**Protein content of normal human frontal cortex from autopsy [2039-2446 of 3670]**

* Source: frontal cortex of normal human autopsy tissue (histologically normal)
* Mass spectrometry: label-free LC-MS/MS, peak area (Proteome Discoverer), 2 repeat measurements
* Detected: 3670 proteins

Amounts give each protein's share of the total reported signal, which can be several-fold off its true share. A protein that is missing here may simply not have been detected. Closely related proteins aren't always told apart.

gene	protein	share (ppm)
CNPY3	Protein canopy homolog 3	19
PRKAA2	5'-AMP-activated protein kinase catalytic subunit alpha-2	19
IQSEC3	IQ motif and SEC7 domain-containing protein 3	19
STAT1	Signal transducer and activator of transcription 1-alpha/beta	19
AGO1	Protein argonaute-1	19
DOC2A	Double C2-like domain-containing protein alpha	19
PRKCE	Protein kinase C epsilon type	19
RANBP6	Ran-binding protein 6	19
PPFIA4	Liprin-alpha-4	19
RPS7	Small ribosomal subunit protein eS7	19
STXBP6	Syntaxin-binding protein 6	19
FGF1	Fibroblast growth factor 1	19
IGSF21	Immunoglobulin superfamily member 21	19
RNPEP	Aminopeptidase B	19
MAP1S	Microtubule-associated protein 1S	19
DNAJA3	DnaJ homolog subfamily A member 3, mitochondrial	19
SRGAP3	SLIT-ROBO Rho GTPase-activating protein 3	19
SEC13	Protein SEC13 homolog	19
UNC13A	Protein unc-13 homolog A	19
PPM1F	Protein phosphatase 1F	19
GRIA1	Glutamate receptor 1	19
CHID1	Chitinase domain-containing protein 1	19
AKR1C1	Aldo-keto reductase family 1 member C1	19
EIF6	Eukaryotic translation initiation factor 6	19
RAP1GAP2	Rap1 GTPase-activating protein 2	19
TMLHE	Trimethyllysine dioxygenase, mitochondrial	19
CCAR2	Cell cycle and apoptosis regulator protein 2	19
EPB41	Protein 4.1	19
DUT	Deoxyuridine 5'-triphosphate nucleotidohydrolase, mitochondrial	19
CUL1	Cullin-1	19
CDK18	Cyclin-dependent kinase 18	19
PPFIA2	Liprin-alpha-2	19
RDH13	Retinol dehydrogenase 13	19
RPA3	Replication protein A 14 kDa subunit	19
ARFIP2	Arfaptin-2	19
CHCHD2	Coiled-coil-helix-coiled-coil-helix domain-containing protein 2	19
PPFIA1	Liprin-alpha-1	19
PDPK1	3-phosphoinositide-dependent protein kinase 1	19
EIF4G2	Eukaryotic translation initiation factor 4 gamma 2	19
DLG3	Disks large homolog 3	19
SEC31A	Protein transport protein Sec31A	19
PPM1H	Protein phosphatase 1H	19
SF3B3	Splicing factor 3B subunit 3	19
SHC3	SHC-transforming protein 3	19
AASDHPPT	L-aminoadipate-semialdehyde dehydrogenase-phosphopantetheinyl transferase	19
IQGAP1	Ras GTPase-activating-like protein IQGAP1	19
EFTUD2	116 kDa U5 small nuclear ribonucleoprotein component	18
RAB31	Ras-related protein Rab-31	18
DRG1	Developmentally-regulated GTP-binding protein 1	18
SAA2	Serum amyloid A-2 protein	18
UBE2K	Ubiquitin-conjugating enzyme E2 K	18
CRAT	Carnitine O-acetyltransferase	18
PLXNA2	Plexin-A2	18
BCKDHB	2-oxoisovalerate dehydrogenase subunit beta, mitochondrial	18
RAB3GAP2	Rab3 GTPase-activating protein non-catalytic subunit	18
CAMK4	Calcium/calmodulin-dependent protein kinase type IV	18
UFC1	Ubiquitin-fold modifier-conjugating enzyme 1	18
NT5DC3	5'-nucleotidase domain-containing protein 3	18
EMD	Emerin	18
ITPR1	Inositol 1,4,5-trisphosphate-gated calcium channel ITPR1	18
EIF3K	Eukaryotic translation initiation factor 3 subunit K	18
DIP2A	Disco-interacting protein 2 homolog A	18
DPP7	Dipeptidyl peptidase 2	18
USP46	Ubiquitin carboxyl-terminal hydrolase 46	18
LGI3	Leucine-rich repeat LGI family member 3	18
CHMP6	Charged multivesicular body protein 6	18
GMPR	GMP reductase 1	18
PCBD1	Pterin-4-alpha-carbinolamine dehydratase	18
PRXL2B	Prostamide/prostaglandin F synthase	18
TNS2	Tensin-2	18
TNS3	Tensin-3	18
EPDR1	Mammalian ependymin-related protein 1	18
RPL8	Large ribosomal subunit protein uL2	18
LRRC8A	Volume-regulated anion channel subunit LRRC8A	18
TBC1D10B	TBC1 domain family member 10B	18
ETFDH	Electron transfer flavoprotein-ubiquinone oxidoreductase, mitochondrial	18
SNX1	Sorting nexin-1	18
RALYL	RNA-binding Raly-like protein	18
AP1M2	AP-1 complex subunit mu-2	18
EHD2	EH domain-containing protein 2	18
EIF2S1	Eukaryotic translation initiation factor 2 subunit 1	18
PLXNB1	Plexin-B1	18
H1-10	Histone H1.10	18
CISD2	CDGSH iron-sulfur domain-containing protein 2	18
GPHN	Gephyrin	18
ITFG1	T-cell immunomodulatory protein	18
HSPA13	Heat shock 70 kDa protein 13	18
AMZ2	Archaemetzincin-2	18
ISOC1	Isochorismatase domain-containing protein 1	18
MAT2B	Methionine adenosyltransferase 2 subunit beta	18
FSD1	Fibronectin type III and SPRY domain-containing protein 1	18
SUCLG2	Succinate--CoA ligase [GDP-forming] subunit beta, mitochondrial	18
EXOC4	Exocyst complex component 4	18
HLA-A	HLA class I histocompatibility antigen, A alpha chain	18
PRUNE2	Protein prune homolog 2	18
PTGFRN	Prostaglandin F2 receptor negative regulator	18
PRPSAP1	Phosphoribosyl pyrophosphate synthase-associated protein 1	18
DLGAP3	Disks large-associated protein 3	18
LPCAT1	Lysophosphatidylcholine acyltransferase 1	18
CYB5B	Cytochrome b5 type B	18
GPC1	Glypican-1	18
KCNA6	Potassium voltage-gated channel subfamily A member 6	18
PSMD13	26S proteasome non-ATPase regulatory subunit 13	18
VCL	Vinculin	18
CSDE1	Cold shock domain-containing protein E1	18
U2AF2	Splicing factor U2AF 65 kDa subunit	18
RBBP4	Histone-binding protein RBBP4	18
AQP1	Aquaporin-1	18
BAG6	Large proline-rich protein BAG6	18
SH2D5	SH2 domain-containing protein 5	18
CSNK2A2	Casein kinase II subunit alpha'	17
CDH20	Cadherin-20	17
SIRT5	NAD-dependent protein deacylase sirtuin-5, mitochondrial	17
PPP1R9A	Neurabin-1	17
KIF3A	Kinesin-like protein KIF3A	17
PGRMC2	Membrane-associated progesterone receptor component 2	17
OSBPL8	Oxysterol-binding protein-related protein 8	17
FBXO41	F-box only protein 41	17
RFTN1	Raftlin	17
UBA6	Ubiquitin-like modifier-activating enzyme 6	17
ETF1	Eukaryotic peptide chain release factor subunit 1	17
BLMH	Bleomycin hydrolase	17
HERC4	Probable E3 ubiquitin-protein ligase HERC4	17
PGAM5	Serine/threonine-protein phosphatase PGAM5, mitochondrial	17
PPP6C	Serine/threonine-protein phosphatase 6 catalytic subunit	17
MAPK8IP3	C-Jun-amino-terminal kinase-interacting protein 3	17
ANXA11	Annexin A11	17
DPP10	Inactive dipeptidyl peptidase 10	17
TBK1	Serine/threonine-protein kinase TBK1	17
PDK3	[Pyruvate dehydrogenase (acetyl-transferring)] kinase isozyme 3, mitochondrial	17
PLS1	Plastin-1	17
AGO2	Protein argonaute-2	17
AGO4	Protein argonaute-4	17
AGO3	Protein argonaute-3	17
HDHD3	Haloacid dehalogenase-like hydrolase domain-containing protein 3	17
SEC24C	Protein transport protein Sec24C	17
C11orf54	Ester hydrolase C11orf54	17
INF2	Inverted formin-2	17
CCDC6	Coiled-coil domain-containing protein 6	17
CD55	Complement decay-accelerating factor	17
PGP	Glycerol-3-phosphate phosphatase	17
ITPR3	Inositol 1,4,5-trisphosphate-gated calcium channel ITPR3	17
ATP6V1G2	V-type proton ATPase subunit G 2	17
ATXN10	Ataxin-10	17
IRGQ	Immunity-related GTPase family Q protein	17
TNIK	TRAF2 and NCK-interacting protein kinase	17
AMHR2	Anti-Muellerian hormone type-2 receptor	17
CARMIL2	Capping protein, Arp2/3 and myosin-I linker protein 2	17
CACNB1	Voltage-dependent L-type calcium channel subunit beta-1	16
UBR4	E3 ubiquitin-protein ligase UBR4	16
FUNDC2	FUN14 domain-containing protein 2	16
TGM2	Protein-glutamine gamma-glutamyltransferase 2	16
QARS1	Glutamine--tRNA ligase	16
RPL37A	Large ribosomal subunit protein eL43	16
ATAT1	Alpha-tubulin N-acetyltransferase 1	16
HBS1L	HBS1-like protein	16
OSBPL11	Oxysterol-binding protein-related protein 11	16
OSBPL10	Oxysterol-binding protein-related protein 10	16
PSMD12	26S proteasome non-ATPase regulatory subunit 12	16
FXR1	RNA-binding protein FXR1	16
MAP4K4	Mitogen-activated protein kinase kinase kinase kinase 4	16
CNN2	Calponin-2	16
CBX3	Chromobox protein homolog 3	16
CPT1A	Carnitine O-palmitoyltransferase 1, liver isoform	16
C8orf82	UPF0598 protein C8orf82	16
TMX1	Thioredoxin-related transmembrane protein 1	16
TXNDC5	Thioredoxin domain-containing protein 5	16
TRIO	Triple functional domain protein	16
CEP170B	Centrosomal protein of 170 kDa protein B	16
RELCH	RAB11-binding protein RELCH	16
EIF3F	Eukaryotic translation initiation factor 3 subunit F	16
RUSF1	RUS family member 1	16
KIFBP	KIF-binding protein	16
RBBP7	Histone-binding protein RBBP7	16
AGFG1	Arf-GAP domain and FG repeat-containing protein 1	16
ACOX1	Peroxisomal acyl-coenzyme A oxidase 1	16
RASA1	Ras GTPase-activating protein 1	16
SRSF11	Serine/arginine-rich splicing factor 11	16
SNRPB	Small nuclear ribonucleoprotein-associated proteins B and B'	16
STK32C	Serine/threonine-protein kinase 32C	16
MRPL12	Large ribosomal subunit protein bL12m	16
TFG	Protein TFG	16
WASHC4	WASH complex subunit 4	16
UBA3	NEDD8-activating enzyme E1 catalytic subunit	16
UBL4A	Ubiquitin-like protein 4A	16
ASAP1	Arf-GAP with SH3 domain, ANK repeat and PH domain-containing protein 1	16
NF1	Neurofibromin	16
PPP1R1B	Protein phosphatase 1 regulatory subunit 1B	16
RHOT2	Mitochondrial Rho GTPase 2	16
PDE1A	Dual specificity calcium/calmodulin-dependent 3',5'-cyclic nucleotide phosphodiesterase 1A	16
MAP7D2	MAP7 domain-containing protein 2	16
ACAD8	Isobutyryl-CoA dehydrogenase, mitochondrial	16
GABRA1	Gamma-aminobutyric acid receptor subunit alpha-1	15
SLC25A1	Tricarboxylate transport protein, mitochondrial	15
RRAGA	Ras-related GTP-binding protein A	15
AGAP2	Arf-GAP with GTPase, ANK repeat and PH domain-containing protein 2	15
BAG3	BAG family molecular chaperone regulator 3	15
NUCB1	Nucleobindin-1	15
CPPED1	Serine/threonine-protein phosphatase CPPED1	15
TWF1	Twinfilin-1	15
UROD	Uroporphyrinogen decarboxylase	15
USP9X	Ubiquitin carboxyl-terminal hydrolase 9X	15
FMN2	Formin-2	15
ATG5	Autophagy protein 5	15
TXNRD2	Thioredoxin reductase 2, mitochondrial	15
CCDC43	Coiled-coil domain-containing protein 43	15
GTPBP3	5-taurinomethyluridine-[tRNA] synthase subunit GTPB3, mitochondrial	15
SF3B1	Splicing factor 3B subunit 1	15
DGKB	Diacylglycerol kinase beta	15
IMPDH2	Inosine-5'-monophosphate dehydrogenase 2	15
KPNA3	Importin subunit alpha-4	15
DMD	Dystrophin	15
SERPING1	Plasma protease C1 inhibitor	15
PGM2	Phosphopentomutase	15
ATOX1	Copper transport protein ATOX1	15
DGKE	Diacylglycerol kinase epsilon	15
GFRA2	GDNF family receptor alpha-2	15
TTLL12	Tubulin--tyrosine ligase-like protein 12	15
LRRC4B	Leucine-rich repeat-containing protein 4B	15
AK2	Adenylate kinase 2, mitochondrial	15
NCOA7	Nuclear receptor coactivator 7	15
WDR13	WD repeat-containing protein 13	15
PTBP1	Polypyrimidine tract-binding protein 1	15
NBEA	Neurobeachin	15
ARMT1	Damage-control phosphatase ARMT1	15
PUDP	Pseudouridine-5'-phosphatase	15
DHX15	ATP-dependent RNA helicase DHX15	15
AP3M1	AP-3 complex subunit mu-1	15
PDE12	2',5'-phosphodiesterase 12	15
TCP11L1	T-complex protein 11-like protein 1	15
ATPAF1	ATP synthase mitochondrial F1 complex assembly factor 1	15
LRRC40	Leucine-rich repeat-containing protein 40	15
EIF2B3	Translation initiation factor eIF2B subunit gamma	15
NUCKS1	Nuclear ubiquitous casein and cyclin-dependent kinase substrate 1	15
HEBP1	Heme-binding protein 1	15
PLA2G6	85/88 kDa calcium-independent phospholipase A2	15
RAB9A	Ras-related protein Rab-9A	15
ACOT8	Acyl-coenzyme A thioesterase 8	15
SQOR	Sulfide:quinone oxidoreductase, mitochondrial	15
CPT2	Carnitine O-palmitoyltransferase 2, mitochondrial	14
RMDN3	Regulator of microtubule dynamics protein 3	14
WASHC2C	WASH complex subunit 2C	14
WASHC2A	WASH complex subunit 2A	14
RPL3L	Ribosomal protein uL3-like	14
NEO1	Neogenin	14
RUVBL2	RuvB-like 2	14
CIT	Citron Rho-interacting kinase	14
PNP	Purine nucleoside phosphorylase	14
OSBP	Oxysterol-binding protein 1	14
COQ9	Ubiquinone biosynthesis protein COQ9, mitochondrial	14
NTPCR	Cancer-related nucleoside-triphosphatase	14
BUB3	Mitotic checkpoint protein BUB3	14
SLC32A1	Vesicular inhibitory amino acid transporter	14
CACNA2D3	Voltage-dependent calcium channel subunit alpha-2/delta-3	14
TANGO2	Transport and Golgi organization protein 2 homolog	14
HDAC2	Histone deacetylase 2	14
HDAC1	Histone deacetylase 1	14
COPE	Coatomer subunit epsilon	14
DLGAP1	Disks large-associated protein 1	14
CPNE1	Copine-1	14
CELF1	CUGBP Elav-like family member 1	14
PBDC1	Protein PBDC1	14
SQSTM1	Sequestosome-1	14
RAB6D	Ras-related protein Rab-6D	14
ITPR2	Inositol 1,4,5-trisphosphate-gated calcium channel ITPR2	14
ADRM1	Proteasomal ubiquitin receptor ADRM1	14
RASGRF2	Ras-specific guanine nucleotide-releasing factor 2	14
NOL3	Nucleolar protein 3	14
KATNAL1	Katanin p60 ATPase-containing subunit A-like 1	14
PITRM1	Presequence protease, mitochondrial	14
PDCD10	Programmed cell death protein 10	14
PPP6R2	Serine/threonine-protein phosphatase 6 regulatory subunit 2	14
STXBP3	Syntaxin-binding protein 3	14
HTT	Huntingtin	14
GRM2	Metabotropic glutamate receptor 2	14
EIF2B2	Translation initiation factor eIF2B subunit beta	14
SH3KBP1	SH3 domain-containing kinase-binding protein 1	14
PLCL1	Inactive phospholipase C-like protein 1	14
ACTR10	Actin-related protein 10	14
EIF3G	Eukaryotic translation initiation factor 3 subunit G	14
NUDT14	Uridine diphosphate glucose pyrophosphatase NUDT14	14
TAGLN2	Transgelin-2	14
FOLH1	Glutamate carboxypeptidase 2	14
RSU1	Ras suppressor protein 1	14
STAM2	Signal transducing adapter molecule 2	14
LIMCH1	LIM and calponin homology domains-containing protein 1	14
KIFAP3	Kinesin-associated protein 3	14
PON2	Serum paraoxonase/arylesterase 2	14
EIF2S3	Eukaryotic translation initiation factor 2 subunit 3	14
PRKAR1B	cAMP-dependent protein kinase type I-beta regulatory subunit	14
MPC1	Mitochondrial pyruvate carrier 1	14
TPR	Nucleoprotein TPR	14
D2HGDH	D-2-hydroxyglutarate dehydrogenase, mitochondrial	14
PTK2	Focal adhesion kinase 1	14
CENPV	Centromere protein V	13
CDS2	Phosphatidate cytidylyltransferase 2	13
ARFGEF2	Brefeldin A-inhibited guanine nucleotide-exchange protein 2	13
SRP68	Signal recognition particle subunit SRP68	13
PPFIBP1	Liprin-beta-1	13
XPOT	Exportin-T	13
SRPK2	SRSF protein kinase 2	13
RAB22A	Ras-related protein Rab-22A	13
TCEAL6	Transcription elongation factor A protein-like 6	13
PTGES2	Prostaglandin E synthase 2	13
NRBP2	Nuclear receptor-binding protein 2	13
PSMF1	Proteasome inhibitor PI31 subunit	13
SCD5	Stearoyl-CoA desaturase 5	13
BRSK1	Serine/threonine-protein kinase BRSK1	13
EWSR1	RNA-binding protein EWS	13
CHP1	Calcineurin B homologous protein 1	13
DCUN1D1	DCN1-like protein 1	13
SCN5A	Sodium channel protein type 5 subunit alpha	13
STRIP1	Striatin-interacting protein 1	13
DIP2B	Disco-interacting protein 2 homolog B	13
BCR	Breakpoint cluster region protein	13
SIRT3	NAD-dependent protein deacetylase sirtuin-3, mitochondrial	13
GMPS	GMP synthase [glutamine-hydrolyzing]	13
SHMT2	Serine hydroxymethyltransferase, mitochondrial	13
C1QA	Complement C1q subcomponent subunit A	13
THOP1	Thimet oligopeptidase	13
EPN2	Epsin-2	13
STMN3	Stathmin-3	13
CHN1	N-chimaerin	13
CALD1	Caldesmon	13
PSMB2	Proteasome subunit beta type-2	13
GOLGA8T	Golgin subfamily A member 8T	13
PRMT1	Protein arginine N-methyltransferase 1	13
PLEKHA6	Pleckstrin homology domain-containing family A member 6	13
FARP1	FERM, ARHGEF and pleckstrin domain-containing protein 1	13
SNAP29	Synaptosomal-associated protein 29	13
RGS7BP	Regulator of G-protein signaling 7-binding protein	13
NCS1	Neuronal calcium sensor 1	13
MCAM	Cell surface glycoprotein MUC18	13
REPS2	RalBP1-associated Eps domain-containing protein 2	13
C2CD2L	Phospholipid transfer protein C2CD2L	13
PURB	Transcriptional regulator protein Pur-beta	13
ADGRL3	Adhesion G protein-coupled receptor L3	13
VBP1	Prefoldin subunit 3	13
GRPEL1	GrpE protein homolog 1, mitochondrial	13
SRSF9	Serine/arginine-rich splicing factor 9	13
EML1	Echinoderm microtubule-associated protein-like 1	13
EIF3E	Eukaryotic translation initiation factor 3 subunit E	13
SCYL3	Protein-associating with the carboxyl-terminal domain of ezrin	13
ARFGEF1	Brefeldin A-inhibited guanine nucleotide-exchange protein 1	13
CCT6B	T-complex protein 1 subunit zeta-2	13
ATP6V1G1	V-type proton ATPase subunit G 1	13
SMU1	WD40 repeat-containing protein SMU1	13
EPM2AIP1	EPM2A-interacting protein 1	13
TRAPPC9	Trafficking protein particle complex subunit 9	13
INPP4A	Inositol polyphosphate-4-phosphatase type I A	13
RRAS2	Ras-related protein R-Ras2	13
PPM1A	Protein phosphatase 1A	12
GALK1	Galactokinase	12
SLC9A6	Sodium/hydrogen exchanger 6	12
ABCD3	ATP-binding cassette sub-family D member 3	12
F3	Tissue factor	12
MTCH1	Mitochondrial carrier homolog 1	12
UBAP2L	Ubiquitin-associated protein 2-like	12
PLXNA3	Plexin-A3	12
TNS1	Tensin-1	12
PFKFB2	6-phosphofructo-2-kinase/fructose-2,6-bisphosphatase 2	12
TJP2	Tight junction protein 2	12
ASPH	Aspartyl/asparaginyl beta-hydroxylase	12
PRUNE1	Exopolyphosphatase PRUNE1	12
DAZAP1	DAZ-associated protein 1	12
DAG1	Dystroglycan 1	12
MTOR	Serine/threonine-protein kinase mTOR	12
EXOC5	Exocyst complex component 5	12
DEK	Protein DEK	12
TOM1L2	TOM1-like protein 2	12
STK11	Serine/threonine-protein kinase STK11	12
HABP4	Intracellular hyaluronan-binding protein 4	12
STRBP	Spermatid perinuclear RNA-binding protein	12
GGH	Gamma-glutamyl hydrolase	12
ABCF1	ATP-binding cassette sub-family F member 1	12
EPHB6	Ephrin type-B receptor 6	12
SLC39A10	Zinc transporter ZIP10	12
AIF1L	Allograft inflammatory factor 1-like	12
ARHGAP35	Rho GTPase-activating protein 35	12
GSDME	Gasdermin-E	12
CIAPIN1	Anamorsin	12
NPTXR	Neuronal pentraxin receptor	12
CC2D1A	Coiled-coil and C2 domain-containing protein 1A	12
CUL4B	Cullin-4B	12
CAMSAP2	Calmodulin-regulated spectrin-associated protein 2	12
RPL13A	Large ribosomal subunit protein uL13	12
DAD1	Dolichyl-diphosphooligosaccharide--protein glycosyltransferase subunit DAD1	12
C2orf88	Small membrane A-kinase anchor protein	12
STK38L	Serine/threonine-protein kinase 38-like	12
SNX30	Sorting nexin-30	12
NACA	Nascent polypeptide-associated complex subunit alpha, muscle-specific form	12
ANXA3	Annexin A3	12
C1QL3	Complement C1q-like protein 3	12
SCOC	Short coiled-coil protein	12
LETMD1	LETM1 domain-containing protein 1	12
MOCS2	Molybdopterin synthase sulfur carrier subunit	12
VPS13C	Intermembrane lipid transfer protein VPS13C	12
PTPRE	Receptor-type tyrosine-protein phosphatase epsilon	12
SRP14	Signal recognition particle 14 kDa protein	12
GAA	Lysosomal alpha-glucosidase	12
RYR3	Ryanodine receptor 3	12
RCN2	Reticulocalbin-2	12
CACNG3	Voltage-dependent calcium channel gamma-3 subunit	12
SCN1A	Sodium channel protein type 1 subunit alpha	12
DNAJB8	DnaJ homolog subfamily B member 8	12
DNAJB6	DnaJ homolog subfamily B member 6	12
SDR39U1	Epimerase family protein SDR39U1	12
MTX1	Metaxin-1	12